CD2 antigen cytoplasmic tail-binding protein 2 (Cd2bp2), Rattus norvegicus [B4F786]

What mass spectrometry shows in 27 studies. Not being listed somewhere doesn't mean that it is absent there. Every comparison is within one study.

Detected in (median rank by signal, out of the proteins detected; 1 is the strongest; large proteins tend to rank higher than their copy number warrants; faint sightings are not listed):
heart primordium [rank 1400 of 7200 (1 study)]
thymus [rank 1200 of 3800 (1 study)]
primitive heart tube [rank 1900 of 7100 (1 study)]
PC12 cells [rank 1500 of 3900 (1 study)]
glomerulus [rank 2400 of 6200 (1 study)]
kidney [rank 2800 of 7600 (2 studies, 2100 to 3400)]
testis [rank 2500 of 5600 (1 study)]
cultured neuronal cells [rank 2600 of 6300 (1 study)]
cerebellum molecular layer [rank 2400 of 5100 (1 study)]
kidney tubules [rank 2600 of 5900 (1 study)]
astrocytes [rank 2200 of 3700 (1 study)]
prostate [rank 2400 of 3900 (1 study)]
cardiomyocytes [rank 2500 of 4000 (1 study)]
liver [rank 3100 of 5900 (2 studies, 2500 to 3700)]
NR8383 cells [rank 3200 of 6000 (1 study)]
INS-1 cells [rank 3000 of 5000 (1 study)]
neurointermediate lobe of pituitary [rank 3600 of 7000 (1 study)]
spinal cord [rank 3600 of 6700 (2 studies, 2600 to 4600)]
atrial cardiomyocytes [rank 2900 of 4400 (1 study)]
bone marrow mesenchymal stromal cells [rank 3800 of 7300 (1 study)]
cerebellar white matter [rank 3200 of 4900 (1 study)]
nucleus accumbens [rank 3100 of 4600 (1 study)]
medial prefrontal cortex [rank 3100 of 4500 (1 study)]
INS-1E cells [rank 4900 of 10000 (1 study)]
heart [rank 4000 of 6500 (2 studies, 3900 to 4100)]
lung [rank 4400 of 7600 (2 studies, 3400 to 5500)]

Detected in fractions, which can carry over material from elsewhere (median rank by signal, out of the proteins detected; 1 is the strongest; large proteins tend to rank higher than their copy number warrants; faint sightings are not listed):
INS-1E cells, nucleus [rank 1800 of 9300 (1 study)]
liver, microsomes [rank 1400 of 5400 (1 study)]

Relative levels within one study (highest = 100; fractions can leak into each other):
fractions of INS-1E cells: nucleus 100, cytoplasm 30, whole 20, membranes 19

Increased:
angiotumoroid (tumor cells plus microvascular fragments) vs tumor cell spheroid, in angiotumoroids of primary rat breast tumor cells co-cultured with adipose-derived microvascular fragments in low-attachment culture vs spheroids of primary rat breast tumor cells grown in low-attachment culture: 1.9-fold (n=4)

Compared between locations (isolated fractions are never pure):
nucleus vs total lysate, in Rattus norvegicus INS-1E cells: 4.8-fold higher (n=3)
testis vs kidney, in Rattus norvegicus: 2.7-fold higher (n=4)

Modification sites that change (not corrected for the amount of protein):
S49 phosphorylation (B4F786): myocardial hypertrophy and fibrosis model vs control, in rat cardiac cells in an in vitro model of myocardial hypertrophy and fibrosis: 2.9-fold lower (n=3)